**Atxn2l, Ataxin-2-like protein, Mus musculus (entries 1 to 250 of 500)**

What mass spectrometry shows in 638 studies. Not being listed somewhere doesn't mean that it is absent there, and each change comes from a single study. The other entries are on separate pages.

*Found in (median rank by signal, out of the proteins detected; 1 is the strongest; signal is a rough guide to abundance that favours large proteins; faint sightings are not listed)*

  MH22a cells	rank 320 of 6300 (1 study)
  B16-F10 cells	rank 350 of 7400 (1 study)
  spinal cord neural stem cells	rank 350 of 5400 (1 study)
  E0771 cells	rank 380 of 6000 (1 study)
  B16 cells	rank 380 of 5600 (1 study)
  round spermatids	rank 470 of 6100 (2 studies, 370 to 570)
  femur	rank 500 of 6200 (1 study)
  spermatogonia	rank 510 of 5900 (2 studies, 370 to 640)
  BMA3.1A7 cells	rank 540 of 5500 (1 study)
  induced regulatory T cells	rank 460 of 3800 (1 study)
  NSC-34 cells	rank 590 of 6300 (1 study)
  blood progenitor cells	rank 680 of 8300 (1 study)
  gastruloids	rank 540 of 5000 (1 study)
  lymph node T cells	rank 640 of 7000 (1 study)
  posterior presomitic mesoderm	rank 690 of 7400 (1 study)
  KP-1 cells	rank 490 of 3600 (1 study)
  mast cells	rank 670 of 6600 (1 study)
  pelvis	rank 660 of 6100 (1 study)
  anterior presomitic mesoderm	rank 730 of 7500 (1 study)
  forearm bone	rank 680 of 6400 (1 study)
  spermatocytes	rank 720 of 7000 (1 study)
  LLC cells	rank 650 of 5500 (1 study)
  somites	rank 770 of 7500 (1 study)
  activated CD4+ T cells	rank 600 of 4600 (2 studies, 510 to 700)
  CT26 cells	rank 410 of 2100 (1 study)
  cytotoxic T cells	rank 730 of 6600 (5 studies, 520 to 860)
  MEF cells	rank 650 of 5100 (1 study)
  embryo head	rank 790 of 7400 (1 study)
  CGR8 cells	rank 710 of 6000 (1 study)
  leukemia stem cells	rank 720 of 6100 (2 studies, 520 to 920)
  podocytes	rank 800 of 7400 (1 study)
  MutuDC cells	rank 750 of 6400 (1 study)
  CD8+ T cells	rank 770 of 6500 (15 studies, middle half 530 to 1200)
  Neuro-2a cells	rank 800 of 6900 (3 studies, 720 to 1000)
  late 1-cell embryo	rank 700 of 5200 (2 studies, 650 to 740)
  cortical neurons (Mus musculus with West Nile virus)	rank 680 of 4800 (1 study)
  tenocytes	rank 780 of 6200 (1 study)
  mIMCD-3 cells	rank 700 of 5100 (2 studies, 620 to 780)
  pancreatic cancer organoids	rank 710 of 5100 (1 study)
  Th17 cells	rank 680 of 4600 (2 studies, 360 to 1000)
  embryonic stem cells	rank 710 of 4900 (26 studies, middle half 540 to 800)
  J774A.1 cells	rank 790 of 5900 (1 study)
  pluripotent stem cells	rank 860 of 7000 (1 study)
  immortalized bone marrow-derived macrophages	rank 690 of 4400 (5 studies, 330 to 850)
  Pfa1 cells	rank 680 of 4100 (1 study)
  N9 microglia	rank 850 of 6300 (1 study)
  blastocyst	rank 700 of 4300 (4 studies, 570 to 920)
  ML-1 cells	rank 910 of 7000 (1 study)
  NIH-3T3 cells	rank 770 of 4900 (7 studies, 510 to 1000)
  activated B cells	rank 980 of 7800 (2 studies, 630 to 1300)
  1-cell embryo	rank 560 of 2500 (1 study)
  head	rank 860 of 5800 (1 study)
  LM3 cells	rank 860 of 5800 (1 study)
  Th2 cells	rank 970 of 7200 (2 studies, 740 to 1200)
  testis	rank 860 of 5500 (8 studies, middle half 700 to 1100)
  thymus	rank 1000 of 7800 (3 studies, 360 to 1200)
  cortical astrocytes	rank 940 of 6500 (1 study)
  pancreatic cancer cells	rank 990 of 7100 (1 study)
  preCFU-E bone marrow progenitors	rank 790 of 4400 (1 study)
  T cells	rank 930 of 6100 (3 studies, 840 to 1200)
  AML cells	rank 890 of 5600 (1 study)
  liver sinusoidal endothelial cells	rank 960 of 6500 (1 study)
  skin fibroblasts	rank 880 of 5400 (1 study)
  fibroblasts	rank 960 of 6400 (2 studies, 840 to 1100)
  intestine	rank 1100 of 7600 (3 studies, 850 to 1600)
  embryonic cerebral cortex	rank 960 of 6200 (2 studies, 830 to 1100)
  activated splenocytes	rank 870 of 5000 (1 study)
  Ba/F3 cells	rank 870 of 4900 (3 studies, 570 to 880)
  embryo	rank 940 of 5400 (2 studies, 860 to 1000)
  MPC3 cells	rank 650 of 2500 (1 study)
  neocortex	rank 930 of 5100 (1 study)
  RAW264.7 cells	rank 930 of 5100 (4 studies, 770 to 1100)
  γδT17 cells	rank 1000 of 6100 (1 study)
  Renca cells	rank 400 of 920 (1 study)
  lung tumor	rank 930 of 5000 (2 studies, 580 to 1300)
  lung fibroblasts	rank 1100 of 7100 (1 study)
  neuroblastoma tumor	rank 1200 of 8200 (2 studies, 1100 to 1300)
  bone marrow pro/pre-B cells	rank 870 of 4200 (1 study)
  retinal progenitor cells	rank 940 of 4700 (1 study)
  preMegE bone marrow progenitors	rank 890 of 4200 (1 study)
  RIL-175 cells	rank 610 of 1900 (1 study)
  kidney medullary cells	rank 910 of 4200 (1 study)
  bEnd.3 cells	rank 1000 of 5300 (2 studies, 870 to 1200)
  bone marrow inflammatory monocytes	rank 1100 of 6700 (1 study)
  IMG microglial cells	rank 1200 of 7700 (2 studies, 1100 to 1400)
  neural stem cells	rank 840 of 3600 (4 studies, 500 to 1300)
  bone marrow monocytes	rank 900 of 4100 (1 study)
  KPK cells	rank 860 of 3700 (1 study)
  MII oocytes	rank 1000 of 5200 (3 studies, 960 to 1200)
  Hoxb8-FL cells	rank 730 of 2600 (1 study)
  GT1-7 cells	rank 880 of 3700 (1 study)
  CLU177 cells	rank 930 of 4100 (1 study)
  immortalized macrophages	rank 850 of 3400 (2 studies, 640 to 1100)
  primary neurons	rank 1400 of 9200 (1 study)
  spleen B cells	rank 1100 of 5900 (2 studies)
  pericytes	rank 1000 of 5000 (1 study)
  glomeruli	rank 1400 of 9700 (1 study)
  BV-2 cells	rank 1100 of 6000 (5 studies, 790 to 2200)
  thalamus	rank 1400 of 8800 (1 study)
  RAW264.7 cells (Mus musculus with Streptococcus suis)	rank 800 of 2800 (1 study)
  small cell lung cancer cells	rank 1200 of 5700 (1 study)
  hepatocytes	rank 1200 of 6600 (3 studies, 1000 to 2100)
  embryonic fibroblasts	rank 1100 of 4800 (26 studies, middle half 900 to 1200)
  inhibitory forebrain neurons	rank 940 of 3800 (1 study)
  neural progenitor cells	rank 750 of 2400 (3 studies, 540 to 930)
  mammary tumor cells	rank 810 of 2700 (1 study)
  cortical neurons	rank 1100 of 5200 (8 studies, middle half 680 to 1900)
  cardiac endothelial cells	rank 720 of 2100 (1 study)
  B cells	rank 1200 of 6000 (3 studies, 850 to 1300)
  NCU10K cells	rank 950 of 3600 (1 study)
  hematopoietic stem cells	rank 1100 of 4900 (2 studies, 800 to 1400)
  primary myoblasts	rank 1100 of 5000 (2 studies, 1100 to 1200)
  naive CD4+ T cells	rank 950 of 3500 (4 studies, 800 to 1300)
  natural killer cells	rank 1100 of 4600 (2 studies, 910 to 1300)
  midbrain	rank 1200 of 5100 (1 study)
  forebrain excitatory neurons	rank 1100 of 4700 (1 study)
  CD4+ T cells	rank 1300 of 6600 (8 studies, middle half 1200 to 1400)
  colon epithelial cells	rank 1300 of 5800 (4 studies, 870 to 1900)
  muscle satellite cells	rank 870 of 2700 (1 study)
  renal proximal tubule cells	rank 760 of 2000 (1 study)
  reticulocytes	rank 760 of 2000 (1 study)
  pre-B cells	rank 940 of 3000 (2 studies, 670 to 1200)
  peritoneal exudate cells	rank 1200 of 4700 (1 study)
  lung tumor-derived cells	rank 730 of 1800 (1 study)
  C2C12 cells	rank 1300 of 6100 (2 studies, 1300 to 1400)
  8-cell embryo	rank 1100 of 3900 (2 studies, 980 to 1200)
  late 2-cell embryo	rank 1300 of 5200 (2 studies)
  cardiac outflow tract	rank 1400 of 6200 (1 study)
  cultured microglia	rank 1500 of 7000 (1 study)
  bone marrow-derived macrophages	rank 1300 of 5600 (10 studies, middle half 900 to 1700)
  spinal cord stem cell cultures	rank 1300 of 4900 (1 study)
  macrophages	rank 1300 of 5500 (2 studies, 1200 to 1500)
  hippocampal neurons	rank 1600 of 7300 (2 studies, 1200 to 1900)
  pancreatic epithelial cells	rank 1300 of 5400 (1 study)
  calvaria	rank 1200 of 4600 (1 study)
  naive CD8+ T cells	rank 1300 of 4700 (2 studies, 960 to 1600)
  morula	rank 920 of 2400 (4 studies, 640 to 1100)
  hematopoietic progenitor cells	rank 1500 of 6600 (1 study)
  intestinal organoids	rank 1300 of 4600 (3 studies, 1100 to 1700)
  intestinal crypts	rank 1200 of 3800 (2 studies, 1100 to 1200)
  TtT/GF cells	rank 860 of 2000 (1 study)
  hepatoma cells	rank 1800 of 8600 (1 study)
  iKras PDAC cells	rank 1400 of 5100 (1 study)
  spleen	rank 1600 of 6600 (11 studies, middle half 1100 to 2200)
  Hoxb8-derived macrophages	rank 1400 of 5100 (2 studies, 1000 to 1800)
  pancreatic islets	rank 1700 of 7200 (4 studies, 1300 to 2000)
  bone marrow neutrophils	rank 1300 of 4000 (3 studies, 1000 to 1300)
  cultured hippocampal neurons	rank 1300 of 4400 (1 study)
  colon (Mus musculus with Citrobacter rodentium)	rank 1400 of 4700 (1 study)
  pancreas	rank 1700 of 7000 (3 studies, 800 to 2000)
  AML12 cells	rank 1300 of 4100 (3 studies, 1200 to 2800)
  skin	rank 1500 of 5500 (2 studies, 1300 to 1800)
  type II pneumocytes	rank 830 of 1600 (1 study)
  prefrontal cortex	rank 1600 of 5600 (4 studies, 1000 to 2500)
  osteoclasts	rank 1200 of 3400 (1 study)
  neural retina	rank 1700 of 6200 (2 studies, 1600 to 1700)
  calvarial osteoblasts	rank 1500 of 4800 (1 study)
  ovary	rank 1800 of 6900 (2 studies, 1300 to 2200)
  paw skin	rank 1800 of 6900 (2 studies, 1700 to 1900)
  cerebellum	rank 1600 of 5500 (9 studies, middle half 1400 to 1900)
  alveolar type 2 cells	rank 1300 of 3700 (1 study)
  tail tendon	rank 1000 of 2300 (1 study)
  muscle stem cells	rank 1600 of 5900 (2 studies, 1000 to 2200)
  retina	rank 1500 of 4500 (11 studies, middle half 1000 to 1700)
  cancer-associated fibroblasts	rank 1600 of 5500 (1 study)
  proximal colon	rank 1700 of 5900 (1 study)
  T-cell blasts	rank 1400 of 4100 (1 study)
  colon epithelium (Mus musculus with Citrobacter rodentium)	rank 1800 of 6300 (1 study)
  lung adenocarcinoma cells	rank 1700 of 5500 (1 study)
  Pfa1 embryonic fibroblasts	rank 980 of 1900 (1 study)
  glomerulus	rank 1600 of 5100 (4 studies, 1400 to 2700)
  4-cell embryo	rank 1400 of 3600 (2 studies, 1300 to 1400)
  activated T cells	rank 1100 of 2300 (1 study)
  spinal cord macrophages	rank 2100 of 8400 (1 study)
  cortical GFP-negative cells	rank 1400 of 3900 (2 studies, 1200 to 1700)
  reprogrammed hepatocytes	rank 1500 of 3800 (1 study)
  Paneth cells (Mus musculus with Salmonella enterica)	rank 1600 of 4600 (1 study)
  bone marrow	rank 1600 of 4400 (4 studies, 1400 to 2300)
  microglia	rank 1900 of 6300 (7 studies, 1200 to 3100)
  ileum	rank 1900 of 6100 (1 study)
  sublingual gland	rank 1500 of 3900 (1 study)
  blood basophils	rank 1500 of 3700 (1 study)
  cortical projection neurons	rank 920 of 1400 (1 study)
  primary hepatocytes	rank 1700 of 4900 (2 studies, 1300 to 2100)
  muscle	rank 1400 of 3500 (2 studies, 1400 to 1500)
  spleen T cells	rank 1400 of 3300 (1 study)
  hippocampal CA pyramidal cell layer	rank 1500 of 3800 (1 study)
  Paneth cells	rank 1700 of 4600 (1 study)
  distal colon	rank 1900 of 6000 (1 study)
  dorsal root ganglion	rank 2200 of 7900 (3 studies, 1200 to 2400)
  diaphragm	rank 1900 of 6100 (1 study)
  small intestine	rank 1800 of 5200 (1 study)
  brain	rank 1900 of 5700 (36 studies, middle half 1500 to 2400)
  MIN6 cells	rank 1900 of 5600 (2 studies, 1100 to 2600)
  peritoneal macrophages	rank 2100 of 6800 (1 study)
  Hepa 1-6 cells	rank 2000 of 6100 (2 studies, 1200 to 2700)
  lung	rank 1900 of 5700 (16 studies, middle half 1600 to 2600)
  fetal liver HSPCs	rank 1600 of 3800 (1 study)
  dentate gyrus granule cell layer	rank 1600 of 3700 (1 study)
  cerebral cortex	rank 1800 of 5000 (13 studies, middle half 1000 to 1900)
  forebrain	rank 2200 of 7600 (1 study)
  cortico-hippocampal neurons	rank 1600 of 3800 (1 study)
  epididymal white adipose tissue	rank 1900 of 5500 (4 studies, 1500 to 2800)
  cortex	rank 1900 of 5400 (2 studies, 1400 to 2400)
  cortical cultures	rank 1300 of 2700 (2 studies, 450 to 2200)
  C2C12 myotubes	rank 1600 of 3700 (4 studies, 1400 to 2200)
  striatum	rank 2000 of 5700 (7 studies, 1000 to 2900)
  frontal cortex	rank 1900 of 5400 (2 studies, 1500 to 2400)
  subcutaneous adipose tissue	rank 2500 of 8700 (1 study)
  submandibular gland	rank 1600 of 3900 (1 study)
  hippocampus	rank 1900 of 5000 (27 studies, middle half 1500 to 2500)
  aorta	rank 1800 of 4600 (2 studies, 1600 to 2000)
  skeletal muscle	rank 1600 of 3700 (7 studies, 990 to 4000)
  jejunum	rank 2200 of 6700 (2 studies, 1700 to 2700)
  nucleus accumbens	rank 2000 of 5400 (1 study)
  oocytes and preimplantation embryos	rank 1400 of 2600 (1 study)
  cecum	rank 1700 of 4200 (1 study)
  oocytes	rank 1600 of 3600 (5 studies, 330 to 2600)
  liver endothelial cells	rank 1700 of 4100 (1 study)
  metaphase II oocytes	rank 1100 of 1600 (1 study)
  muscle-tendon junction	rank 1600 of 3400 (1 study)
  cerebral microvessels	rank 1300 of 2300 (1 study)
  peritoneal mast cells	rank 1900 of 4700 (1 study)
  liver	rank 2000 of 5200 (66 studies, middle half 1500 to 2600)
  marginal zone B cells	rank 2000 of 4900 (1 study)
  splenic marginal zone B cells	rank 2000 of 4900 (1 study)
  gonadal white adipocytes	rank 2500 of 7600 (1 study)
  astrocytes	rank 2400 of 6800 (2 studies, 2100 to 2600)
  stomach	rank 2500 of 7700 (3 studies, 2100 to 3100)
  Hoxb8 progenitor cells	rank 2000 of 4800 (1 study)
  hypothalamus	rank 2300 of 6200 (6 studies, 1500 to 3400)
  visceral adipose tissue	rank 2300 of 6300 (2 studies, 2100 to 2600)
  dentate gyrus	rank 1800 of 3800 (2 studies, 1800 to 1900)
  bone marrow-derived dendritic cells	rank 1600 of 2900 (2 studies, 1400 to 1800)
  heart left ventricle	rank 1900 of 4200 (3 studies, 1700 to 2400)
  kidney	rank 2400 of 6600 (13 studies, middle half 2000 to 3300)
  synovial fluid cells	rank 1700 of 3100 (1 study)
  lens	rank 1700 of 3100 (2 studies, 1300 to 2000)
  large intestine	rank 2600 of 7300 (1 study)
  2-cell embryo	rank 1500 of 2200 (1 study)
  left atrium	rank 2300 of 5300 (2 studies, 1800 to 2700)
  colon	rank 2200 of 4800 (7 studies, 1200 to 3100)
  sciatic nerve	rank 2600 of 6700 (4 studies, 1600 to 4400)
  alveolar macrophages	rank 2000 of 4000 (1 study)
  adipose tissue	rank 2600 of 6500 (1 study)
  right atrium	rank 2300 of 5500 (2 studies, 2000 to 2700)
  granulosa cells	rank 1800 of 3200 (1 study)
  cortical cultures (Mus musculus with Human alphaherpesvirus 1)	rank 2000 of 4100 (1 study)
  gastrocnemius muscle	rank 1900 of 3400 (3 studies, 1700 to 2900)
  tendon	rank 1900 of 3600 (1 study)